Title: Mlc titration factor A (mtfA), Escherichia coli

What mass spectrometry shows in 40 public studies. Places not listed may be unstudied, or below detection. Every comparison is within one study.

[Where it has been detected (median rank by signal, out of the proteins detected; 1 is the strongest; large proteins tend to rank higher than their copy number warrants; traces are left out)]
* cultured cells (Escherichia coli with Escherichia phage hildybeyeler) | no. 750 of 2400 (1 study)
* cultured cells | no. 1000 of 1900 (32 studies, middle half 810 to 1300)
* cultured cells (Escherichia coli with Piromyces finnis) | no. 940 of 1600 (1 study)
* biofilm | no. 1100 of 2100 (2 studies, 1100 to 1200)

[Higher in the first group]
* L31 deletion vs wild type [Escherichia coli K-12 MG1655 cells]: 1.7× (n=3)
* 5x rnpA49 amplification vs rnpA49 parent, both at 40 C [Escherichia coli K-12 MG1655 cultures]: 1.6× (n=2)
* tusA deletion vs wild type [Escherichia coli BW25113 cells grown anaerobically in LB with nitrate]: 2.1× (n=3)
* mnmA deletion vs wild type [Escherichia coli BW25113 cells grown anaerobically in LB with nitrate]: 1.7× (n=3)
* evolved K4Me2 vs K4e parental strain [engineered formatotrophic Escherichia coli K4 strains]: 2.4× (n=3)

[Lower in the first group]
* valine added vs no addition, editing-deficient IleRS with clpB deletion [Escherichia coli K-12 cells]: 1.5× (n=4)
* periplasmic hGH production (DsbA signal peptide) vs empty vector [Escherichia coli W3110 Δrha cells carrying a rhamnose-inducible expression vector, grown in LB]: 3.3× (n=3)
* periplasmic hGH production (Hbp signal peptide) vs empty vector [Escherichia coli W3110 Δrha cells carrying a rhamnose-inducible expression vector, grown in LB]: 3.3× (n=3)
* periplasmic hGH production (OmpA signal peptide) vs empty vector [Escherichia coli W3110 Δrha cells carrying a rhamnose-inducible expression vector, grown in LB]: 3.7× (n=3)
* aerobic vs anaerobic growth, wild type [Escherichia coli K-12 MG1655 cells grown in MOPS glucose minimal medium]: 1.8× (n=3)
* 90 min outgrowth vs stationary phase (0 min) [Escherichia coli K-12 cells growing in LB]: 22× (n=2)
* lon E240K suppressor vs rnpA49 parent, both at 30 C [Escherichia coli K-12 MG1655 cultures]: 3.3× (n=2)
* lon E240K suppressor vs rnpA49 parent, both at 40 C [Escherichia coli K-12 MG1655 cultures]: 1.7× (n=2)
* 2,2'-dipyridyl (iron chelation) vs no chelator, in tusA deletion [Escherichia coli BW25113 cells grown anaerobically in LB with nitrate]: 1.8× (n=3)
* corramycin (0.125x MIC) vs DMSO [Escherichia coli ATCC 25922 cells grown in LB to early stationary phase]: 6× (n=4)
* glucose plus casamino acids vs glucose only, strain LY177 [Escherichia coli cells grown in M9 minimal medium]: 1.9× (n=3)
* tolC ybjP double deletion vs wild type, stationary phase [Escherichia coli BW25113 cells grown in Mueller Hinton broth, stationary phase]: 2× (n=3)

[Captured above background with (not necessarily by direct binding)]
* Resc4 pull-down vs column without bait [soluble lysate of Escherichia coli on Ni-NTA columns]: quantified only in Resc4 bait (n=2)